Mycobacterium tuberculosis Rv0831c (Conserved protein)

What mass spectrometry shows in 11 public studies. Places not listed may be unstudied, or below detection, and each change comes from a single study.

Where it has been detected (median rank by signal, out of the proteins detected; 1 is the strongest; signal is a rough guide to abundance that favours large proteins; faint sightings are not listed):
• cultured cells — rank 92 of 2100 (10 studies, middle half 69 to 110)

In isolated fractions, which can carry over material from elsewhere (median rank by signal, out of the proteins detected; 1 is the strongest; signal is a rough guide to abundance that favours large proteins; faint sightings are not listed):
• cultured cells, culture medium — rank 69 of 730 (1 study)

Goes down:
• acid stress pH 4.5 vs pH 6.5 — culture filtrate of Mycobacterium tuberculosis clinical isolate S169 cultures — 3.4-fold (n=3)